**Protein content of wild-type mouse lung (rows 1–206 of 6602)**

Whole lungs from wild-type mice were lysed in RIPA buffer, digested with trypsin and measured by tandem-mass-tag mass spectrometry. These animals were controls for mice lacking Pcmt1, an enzyme that repairs isoaspartate residues that form as proteins age.

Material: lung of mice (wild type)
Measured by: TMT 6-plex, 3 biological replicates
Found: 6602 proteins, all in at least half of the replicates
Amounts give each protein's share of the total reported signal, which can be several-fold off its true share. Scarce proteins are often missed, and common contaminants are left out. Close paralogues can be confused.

{"gene_name": "Hba", "protein_name": "Hemoglobin subunit alpha", "amount (%)": 3.4}
{"gene_name": "Alb", "protein_name": "Albumin", "amount (%)": 1.8}
{"gene_name": "Hbb-b1", "protein_name": "Hemoglobin subunit beta-1", "amount (%)": 1.4}
{"gene_name": "Cbr2", "protein_name": "Carbonyl reductase [NADPH] 2", "amount (%)": 1.4}
{"gene_name": "Dync1h1", "protein_name": "Cytoplasmic dynein 1 heavy chain 1", "amount (%)": 0.65}
{"gene_name": "Vcl", "protein_name": "Vinculin", "amount (%)": 0.65}
{"gene_name": "Flna", "protein_name": "Filamin-A", "amount (%)": 0.6}
{"gene_name": "Tln1", "protein_name": "Talin-1", "amount (%)": 0.59}
{"gene_name": "Msn", "protein_name": "Moesin", "amount (%)": 0.53}
{"gene_name": "Inmt", "protein_name": "Indolethylamine N-methyltransferase", "amount (%)": 0.52}
{"gene_name": "Fasn", "protein_name": "Fatty acid synthase", "amount (%)": 0.51}
{"gene_name": "Anxa5", "protein_name": "Annexin A5", "amount (%)": 0.49}
{"gene_name": "Prdx6", "protein_name": "Peroxiredoxin-6", "amount (%)": 0.47}
{"gene_name": "Cltc", "protein_name": "Clathrin heavy chain 1", "amount (%)": 0.47}
{"gene_name": "Selenbp1", "protein_name": "Methanethiol oxidase", "amount (%)": 0.45}
{"gene_name": "Aldh1a1", "protein_name": "Aldehyde dehydrogenase 1A1", "amount (%)": 0.45}
{"gene_name": "Ppia", "protein_name": "Peptidyl-prolyl cis-trans isomerase A", "amount (%)": 0.38}
{"gene_name": "Eef2", "protein_name": "Elongation factor 2", "amount (%)": 0.37}
{"gene_name": "Vim", "protein_name": "Vimentin", "amount (%)": 0.36}
{"gene_name": "Myh9", "protein_name": "Myosin-9", "amount (%)": 0.35}
{"gene_name": "Iqgap1", "protein_name": "Ras GTPase-activating-like protein IQGAP1", "amount (%)": 0.32}
{"gene_name": "Atp5f1a", "protein_name": "ATP synthase F(1) complex subunit alpha, mitochondrial", "amount (%)": 0.31}
{"gene_name": "P4hb", "protein_name": "Protein disulfide-isomerase", "amount (%)": 0.29}
{"gene_name": "Aldh2", "protein_name": "Aldehyde dehydrogenase, mitochondrial", "amount (%)": 0.28}
{"gene_name": "Ehd2", "protein_name": "EH domain-containing protein 2", "amount (%)": 0.28}
{"gene_name": "Hspa8", "protein_name": "Heat shock cognate 71 kDa protein", "amount (%)": 0.28}
{"gene_name": "Vcp", "protein_name": "Transitional endoplasmic reticulum ATPase", "amount (%)": 0.28}
{"gene_name": "Hsp90b1", "protein_name": "Endoplasmin", "amount (%)": 0.27}
{"gene_name": "Hsp90ab1", "protein_name": "Heat shock protein HSP 90-beta", "amount (%)": 0.27}
{"gene_name": "Cavin1", "protein_name": "Caveolae-associated protein 1", "amount (%)": 0.26}
{"gene_name": "Dpysl2", "protein_name": "Dihydropyrimidinase-related protein 2", "amount (%)": 0.26}
{"gene_name": "Ywhaz", "protein_name": "14-3-3 protein zeta/delta", "amount (%)": 0.26}
{"gene_name": "Pdia3", "protein_name": "Protein disulfide-isomerase A3", "amount (%)": 0.25}
{"gene_name": "Calr", "protein_name": "Calreticulin", "amount (%)": 0.23}
{"gene_name": "Tkt", "protein_name": "Transketolase", "amount (%)": 0.23}
{"gene_name": "Atp5f1b", "protein_name": "ATP synthase F(1) complex catalytic subunit beta, mitochondrial", "amount (%)": 0.23}
{"gene_name": "Ces1d", "protein_name": "Carboxylesterase 1D", "amount (%)": 0.22}
{"gene_name": "Hnrnpu", "protein_name": "Heterogeneous nuclear ribonucleoprotein U", "amount (%)": 0.22}
{"gene_name": "Hspa5", "protein_name": "Endoplasmic reticulum chaperone BiP", "amount (%)": 0.22}
{"gene_name": "Lcp1", "protein_name": "Plastin-2", "amount (%)": 0.2}
{"gene_name": "Anxa3", "protein_name": "Annexin A3", "amount (%)": 0.2}
{"gene_name": "Acly", "protein_name": "ATP-citrate synthase", "amount (%)": 0.2}
{"gene_name": "Dstn", "protein_name": "Destrin", "amount (%)": 0.2}
{"gene_name": "Sod1", "protein_name": "Superoxide dismutase [Cu-Zn]", "amount (%)": 0.2}
{"gene_name": "Flnb", "protein_name": "Filamin-B", "amount (%)": 0.2}
{"gene_name": "Scgb1a1", "protein_name": "Uteroglobin", "amount (%)": 0.2}
{"gene_name": "Tjp1", "protein_name": "Tight junction protein 1", "amount (%)": 0.2}
{"gene_name": "Fmo2", "protein_name": "Dimethylaniline monooxygenase [N-oxide-forming] 2", "amount (%)": 0.19}
{"gene_name": "Macf1", "protein_name": "Microtubule-actin cross-linking factor 1, isoforms 1/2/3/4", "amount (%)": 0.19}
{"gene_name": "Tf", "protein_name": "Serotransferrin", "amount (%)": 0.18}
{"gene_name": "Fermt2", "protein_name": "Fermitin family homolog 2", "amount (%)": 0.18}
{"gene_name": "Ywhae", "protein_name": "14-3-3 protein epsilon", "amount (%)": 0.18}
{"gene_name": "Acadvl", "protein_name": "Very long-chain specific acyl-CoA dehydrogenase, mitochondrial", "amount (%)": 0.17}
{"gene_name": "Adh1", "protein_name": "Alcohol dehydrogenase 1", "amount (%)": 0.17}
{"gene_name": "Tagln2", "protein_name": "Transgelin-2", "amount (%)": 0.17}
{"gene_name": "Myo1c", "protein_name": "Unconventional myosin-Ic", "amount (%)": 0.17}
{"gene_name": "Ehd4", "protein_name": "EH domain-containing protein 4", "amount (%)": 0.17}
{"gene_name": "Mdh1", "protein_name": "Malate dehydrogenase, cytoplasmic", "amount (%)": 0.17}
{"gene_name": "Mdh2", "protein_name": "Malate dehydrogenase, mitochondrial", "amount (%)": 0.16}
{"gene_name": "Gstm1", "protein_name": "Glutathione S-transferase Mu 1", "amount (%)": 0.16}
{"gene_name": "Rps4x", "protein_name": "Small ribosomal subunit protein eS4", "amount (%)": 0.16}
{"gene_name": "Aldoa", "protein_name": "Fructose-bisphosphate aldolase A", "amount (%)": 0.16}
{"gene_name": "Anxa6", "protein_name": "Annexin A6", "amount (%)": 0.16}
{"gene_name": "Anxa2", "protein_name": "Annexin A2", "amount (%)": 0.16}
{"gene_name": "Slc25a3", "protein_name": "Solute carrier family 25 member 3", "amount (%)": 0.16}
{"gene_name": "Gdi2", "protein_name": "Rab GDP dissociation inhibitor beta", "amount (%)": 0.15}
{"gene_name": "Fhl1", "protein_name": "Four and a half LIM domains protein 1", "amount (%)": 0.15}
{"gene_name": "Fmo1", "protein_name": "Flavin-containing monooxygenase 1", "amount (%)": 0.15}
{"gene_name": "Aco2", "protein_name": "Aconitate hydratase, mitochondrial", "amount (%)": 0.15}
{"gene_name": "Slc25a5", "protein_name": "ADP/ATP translocase 2", "amount (%)": 0.15}
{"gene_name": "Ncl", "protein_name": "Nucleolin", "amount (%)": 0.15}
{"gene_name": "Eef1a1", "protein_name": "Elongation factor 1-alpha 1", "amount (%)": 0.15}
{"gene_name": "Gapdh", "protein_name": "Glyceraldehyde-3-phosphate dehydrogenase", "amount (%)": 0.15}
{"gene_name": "Lrp1", "protein_name": "Prolow-density lipoprotein receptor-related protein 1", "amount (%)": 0.15}
{"gene_name": "Hsp90aa1", "protein_name": "Heat shock protein HSP 90-alpha", "amount (%)": 0.15}
{"gene_name": "Itga1", "protein_name": "Integrin alpha-1", "amount (%)": 0.14}
{"gene_name": "Ctnna1", "protein_name": "Catenin alpha-1", "amount (%)": 0.14}
{"gene_name": "Pdcd6ip", "protein_name": "Programmed cell death 6-interacting protein", "amount (%)": 0.14}
{"gene_name": "Cyp2f2", "protein_name": "Cytochrome P450 2F2", "amount (%)": 0.14}
{"gene_name": "Por", "protein_name": "NADPH--cytochrome P450 reductase", "amount (%)": 0.14}
{"gene_name": "Ilk", "protein_name": "Scaffold protein ILK", "amount (%)": 0.14}
{"gene_name": "Bcam", "protein_name": "Basal cell adhesion molecule", "amount (%)": 0.14}
{"gene_name": "Tpm4", "protein_name": "Tropomyosin alpha-4 chain", "amount (%)": 0.14}
{"gene_name": "Hspd1", "protein_name": "60 kDa heat shock protein, mitochondrial", "amount (%)": 0.14}
{"gene_name": "Mylk", "protein_name": "Myosin light chain kinase, smooth muscle", "amount (%)": 0.14}
{"gene_name": "Snd1", "protein_name": "Staphylococcal nuclease domain-containing protein 1", "amount (%)": 0.14}
{"gene_name": "Arhgdia", "protein_name": "Rho GDP-dissociation inhibitor 1", "amount (%)": 0.14}
{"gene_name": "Akr1b1", "protein_name": "Aldo-keto reductase family 1 member B1", "amount (%)": 0.14}
{"gene_name": "Prdx1", "protein_name": "Peroxiredoxin-1", "amount (%)": 0.14}
{"gene_name": "Ppib", "protein_name": "Peptidyl-prolyl cis-trans isomerase B", "amount (%)": 0.14}
{"gene_name": "Uba1", "protein_name": "Ubiquitin-like modifier-activating enzyme 1", "amount (%)": 0.14}
{"gene_name": "Rps3a", "protein_name": "Small ribosomal subunit protein eS1", "amount (%)": 0.14}
{"gene_name": "Rps2", "protein_name": "Small ribosomal subunit protein uS5", "amount (%)": 0.14}
{"gene_name": "Rack1", "protein_name": "Small ribosomal subunit protein RACK1", "amount (%)": 0.14}
{"gene_name": "C3", "protein_name": "Complement C3", "amount (%)": 0.13}
{"gene_name": "Tagln", "protein_name": "Transgelin", "amount (%)": 0.13}
{"gene_name": "Eno1", "protein_name": "Alpha-enolase", "amount (%)": 0.13}
{"gene_name": "Taldo1", "protein_name": "Transaldolase", "amount (%)": 0.13}
{"gene_name": "Ldha", "protein_name": "L-lactate dehydrogenase A chain", "amount (%)": 0.13}
{"gene_name": "Anxa1", "protein_name": "Annexin A1", "amount (%)": 0.13}
{"gene_name": "Epb41l2", "protein_name": "Band 4.1-like protein 2", "amount (%)": 0.13}
{"gene_name": "Lmnb1", "protein_name": "Lamin-B1", "amount (%)": 0.13}
{"gene_name": "Cct8", "protein_name": "T-complex protein 1 subunit theta", "amount (%)": 0.13}
{"gene_name": "Cfl1", "protein_name": "Cofilin-1", "amount (%)": 0.13}
{"gene_name": "Pabpc1", "protein_name": "Polyadenylate-binding protein 1", "amount (%)": 0.12}
{"gene_name": "Rpn1", "protein_name": "Dolichyl-diphosphooligosaccharide--protein glycosyltransferase subunit 1", "amount (%)": 0.12}
{"gene_name": "Acaa2", "protein_name": "3-ketoacyl-CoA thiolase, mitochondrial", "amount (%)": 0.12}
{"gene_name": "Gsn", "protein_name": "Gelsolin", "amount (%)": 0.12}
{"gene_name": "Rps3", "protein_name": "Small ribosomal subunit protein uS3", "amount (%)": 0.12}
{"gene_name": "Pfn1", "protein_name": "Profilin-1", "amount (%)": 0.12}
{"gene_name": "Tjp2", "protein_name": "Tight junction protein 2", "amount (%)": 0.12}
{"gene_name": "Cat", "protein_name": "Catalase", "amount (%)": 0.12}
{"gene_name": "Idh2", "protein_name": "Isocitrate dehydrogenase [NADP], mitochondrial", "amount (%)": 0.12}
{"gene_name": "Cd36", "protein_name": "Platelet glycoprotein 4", "amount (%)": 0.12}
{"gene_name": "Cyp4b1", "protein_name": "Cytochrome P450 4B1", "amount (%)": 0.12}
{"gene_name": "Ppp2r1a", "protein_name": "Serine/threonine-protein phosphatase 2A 65 kDa regulatory subunit A alpha isoform", "amount (%)": 0.12}
{"gene_name": "Glud1", "protein_name": "Glutamate dehydrogenase 1, mitochondrial", "amount (%)": 0.12}
{"gene_name": "Itgb1", "protein_name": "Integrin beta-1", "amount (%)": 0.11}
{"gene_name": "Pgk1", "protein_name": "Phosphoglycerate kinase 1", "amount (%)": 0.11}
{"gene_name": "S100a6", "protein_name": "Protein S100-A6", "amount (%)": 0.11}
{"gene_name": "Gstm2", "protein_name": "Glutathione S-transferase Mu 2", "amount (%)": 0.11}
{"gene_name": "Cct5", "protein_name": "T-complex protein 1 subunit epsilon", "amount (%)": 0.11}
{"gene_name": "Pgd", "protein_name": "6-phosphogluconate dehydrogenase, decarboxylating", "amount (%)": 0.11}
{"gene_name": "Hnrnpf", "protein_name": "Heterogeneous nuclear ribonucleoprotein F", "amount (%)": 0.11}
{"gene_name": "Ephx1", "protein_name": "Epoxide hydrolase 1", "amount (%)": 0.11}
{"gene_name": "Myh14", "protein_name": "Myosin-14", "amount (%)": 0.11}
{"gene_name": "Arpc2", "protein_name": "Actin-related protein 2/3 complex subunit 2", "amount (%)": 0.11}
{"gene_name": "Serpinb6", "protein_name": "Serpin B6", "amount (%)": 0.11}
{"gene_name": "Cct3", "protein_name": "T-complex protein 1 subunit gamma", "amount (%)": 0.11}
{"gene_name": "Hadha", "protein_name": "Trifunctional enzyme subunit alpha, mitochondrial", "amount (%)": 0.11}
{"gene_name": "Actr2", "protein_name": "Actin-related protein 2", "amount (%)": 0.11}
{"gene_name": "Uggt1", "protein_name": "UDP-glucose:glycoprotein glucosyltransferase 1", "amount (%)": 0.11}
{"gene_name": "Got2", "protein_name": "Aspartate aminotransferase, mitochondrial", "amount (%)": 0.11}
{"gene_name": "Rpl3", "protein_name": "Large ribosomal subunit protein uL3", "amount (%)": 0.11}
{"gene_name": "Cct6a", "protein_name": "T-complex protein 1 subunit zeta", "amount (%)": 0.11}
{"gene_name": "Samhd1", "protein_name": "Deoxynucleoside triphosphate triphosphohydrolase SAMHD1", "amount (%)": 0.11}
{"gene_name": "Cand1", "protein_name": "Cullin-associated NEDD8-dissociated protein 1", "amount (%)": 0.11}
{"gene_name": "Niban2", "protein_name": "Protein Niban 2", "amount (%)": 0.11}
{"gene_name": "Gsto1", "protein_name": "Glutathione S-transferase omega-1", "amount (%)": 0.1}
{"gene_name": "Eif3a", "protein_name": "Eukaryotic translation initiation factor 3 subunit A", "amount (%)": 0.1}
{"gene_name": "Pdia4", "protein_name": "Protein disulfide-isomerase A4", "amount (%)": 0.1}
{"gene_name": "Copa", "protein_name": "Coatomer subunit alpha", "amount (%)": 0.1}
{"gene_name": "Ezr", "protein_name": "Ezrin", "amount (%)": 0.1}
{"gene_name": "Ca2", "protein_name": "Carbonic anhydrase 2", "amount (%)": 0.1}
{"gene_name": "Hyou1", "protein_name": "Hypoxia up-regulated protein 1", "amount (%)": 0.1}
{"gene_name": "Pc", "protein_name": "Pyruvate carboxylase, mitochondrial", "amount (%)": 0.1}
{"gene_name": "Prpf8", "protein_name": "Pre-mRNA-processing-splicing factor 8", "amount (%)": 0.1}
{"gene_name": "Tpm3", "protein_name": "Tropomyosin alpha-3 chain", "amount (%)": 0.1}
{"gene_name": "Enpep", "protein_name": "Glutamyl aminopeptidase", "amount (%)": 0.1}
{"gene_name": "Hpx", "protein_name": "Hemopexin", "amount (%)": 0.1}
{"gene_name": "Cs", "protein_name": "Citrate synthase, mitochondrial", "amount (%)": 0.1}
{"gene_name": "Csrp1", "protein_name": "Cysteine and glycine-rich protein 1", "amount (%)": 0.1}
{"gene_name": "Canx", "protein_name": "Calnexin", "amount (%)": 0.1}
{"gene_name": "Cavin2", "protein_name": "Caveolae-associated protein 2", "amount (%)": 0.099}
{"gene_name": "Pls3", "protein_name": "Plastin-3", "amount (%)": 0.099}
{"gene_name": "Scp2", "protein_name": "Sterol carrier protein 2", "amount (%)": 0.099}
{"gene_name": "Rpl4", "protein_name": "Large ribosomal subunit protein uL4", "amount (%)": 0.098}
{"gene_name": "Coro1a", "protein_name": "Coronin-1A", "amount (%)": 0.098}
{"gene_name": "Ace", "protein_name": "Angiotensin-converting enzyme", "amount (%)": 0.098}
{"gene_name": "Cyb5r3", "protein_name": "NADH-cytochrome b5 reductase 3", "amount (%)": 0.097}
{"gene_name": "Hnrnpm", "protein_name": "Heterogeneous nuclear ribonucleoprotein M", "amount (%)": 0.097}
{"gene_name": "Hdlbp", "protein_name": "Vigilin", "amount (%)": 0.096}
{"gene_name": "Hadhb", "protein_name": "Trifunctional enzyme subunit beta, mitochondrial", "amount (%)": 0.096}
{"gene_name": "Atp1a1", "protein_name": "Sodium/potassium-transporting ATPase subunit alpha-1", "amount (%)": 0.096}
{"gene_name": "Gucy1a1", "protein_name": "Guanylate cyclase soluble subunit alpha-1", "amount (%)": 0.095}
{"gene_name": "Eprs1", "protein_name": "Bifunctional glutamate/proline--tRNA ligase", "amount (%)": 0.094}
{"gene_name": "Clic4", "protein_name": "Chloride intracellular channel protein 4", "amount (%)": 0.094}
{"gene_name": "Stat1", "protein_name": "Signal transducer and activator of transcription 1", "amount (%)": 0.094}
{"gene_name": "Myof", "protein_name": "Myoferlin", "amount (%)": 0.093}
{"gene_name": "Vat1", "protein_name": "Synaptic vesicle membrane protein VAT-1 homolog", "amount (%)": 0.093}
{"gene_name": "Sftpb", "protein_name": "Pulmonary surfactant-associated protein B", "amount (%)": 0.092}
{"gene_name": "Hspa4", "protein_name": "Heat shock 70 kDa protein 4", "amount (%)": 0.092}
{"gene_name": "Ldhb", "protein_name": "L-lactate dehydrogenase B chain", "amount (%)": 0.092}
{"gene_name": "Npm1", "protein_name": "Nucleophosmin", "amount (%)": 0.092}
{"gene_name": "Echs1", "protein_name": "Enoyl-CoA hydratase, mitochondrial", "amount (%)": 0.091}
{"gene_name": "Lta4h", "protein_name": "Leukotriene A-4 hydrolase", "amount (%)": 0.091}
{"gene_name": "Pygm", "protein_name": "Glycogen phosphorylase, muscle form", "amount (%)": 0.091}
{"gene_name": "Idh1", "protein_name": "Isocitrate dehydrogenase [NADP] cytoplasmic", "amount (%)": 0.09}
{"gene_name": "Cap1", "protein_name": "Adenylyl cyclase-associated protein 1", "amount (%)": 0.09}
{"gene_name": "Serpinh1", "protein_name": "Serpin H1", "amount (%)": 0.089}
{"gene_name": "Mthfd1", "protein_name": "C-1-tetrahydrofolate synthase, cytoplasmic", "amount (%)": 0.088}
{"gene_name": "Dhx9", "protein_name": "ATP-dependent RNA helicase A", "amount (%)": 0.088}
{"gene_name": "Capn2", "protein_name": "Calpain-2 catalytic subunit", "amount (%)": 0.088}
{"gene_name": "Ddx5", "protein_name": "Probable ATP-dependent RNA helicase DDX5", "amount (%)": 0.088}
{"gene_name": "Gucy1b1", "protein_name": "Guanylate cyclase soluble subunit beta-1", "amount (%)": 0.088}
{"gene_name": "Ckap4", "protein_name": "Cytoskeleton-associated protein 4", "amount (%)": 0.088}
{"gene_name": "Nono", "protein_name": "Non-POU domain-containing octamer-binding protein", "amount (%)": 0.088}
{"gene_name": "Anxa4", "protein_name": "Annexin A4", "amount (%)": 0.088}
{"gene_name": "Tcp1", "protein_name": "T-complex protein 1 subunit alpha", "amount (%)": 0.087}
{"gene_name": "Phb2", "protein_name": "Prohibitin-2", "amount (%)": 0.087}
{"gene_name": "Ehd1", "protein_name": "EH domain-containing protein 1", "amount (%)": 0.087}
{"gene_name": "Esyt1", "protein_name": "Extended synaptotagmin-1", "amount (%)": 0.087}
{"gene_name": "Ywhah", "protein_name": "14-3-3 protein eta", "amount (%)": 0.087}
{"gene_name": "Etfb", "protein_name": "Electron transfer flavoprotein subunit beta", "amount (%)": 0.087}
{"gene_name": "Sec31a", "protein_name": "Protein transport protein Sec31A", "amount (%)": 0.086}
{"gene_name": "Eef1g", "protein_name": "Elongation factor 1-gamma", "amount (%)": 0.086}
{"gene_name": "Prep", "protein_name": "Prolyl endopeptidase", "amount (%)": 0.085}
{"gene_name": "Ap2a2", "protein_name": "AP-2 complex subunit alpha-2", "amount (%)": 0.085}
{"gene_name": "Wdr1", "protein_name": "WD repeat-containing protein 1", "amount (%)": 0.085}
{"gene_name": "Acaca", "protein_name": "Acetyl-CoA carboxylase 1", "amount (%)": 0.084}
{"gene_name": "Prdx5", "protein_name": "Peroxiredoxin-5, mitochondrial", "amount (%)": 0.084}
{"gene_name": "Akap12", "protein_name": "A-kinase anchor protein 12", "amount (%)": 0.084}
{"gene_name": "Ddost", "protein_name": "Dolichyl-diphosphooligosaccharide--protein glycosyltransferase 48 kDa subunit", "amount (%)": 0.084}
{"gene_name": "Aco1", "protein_name": "Cytoplasmic aconitate hydratase", "amount (%)": 0.084}
{"gene_name": "Idh3a", "protein_name": "Isocitrate dehydrogenase [NAD] subunit alpha, mitochondrial", "amount (%)": 0.084}
{"gene_name": "Acsl5", "protein_name": "Long-chain-fatty-acid--CoA ligase 5", "amount (%)": 0.084}

Hemoglobin and albumin lead the list because lung tissue holds a lot of blood. Lung-enriched proteins also stand out: carbonyl reductase 2 and Inmt, the club-cell secretoglobin Scgb1a1, and Fmo2. Cytoskeletal and adhesion proteins (vinculin, talin, filamin A, moesin, vimentin) and caveolar Cavin1 and Ehd2 reflect the thin endothelial and epithelial layers of the alveoli.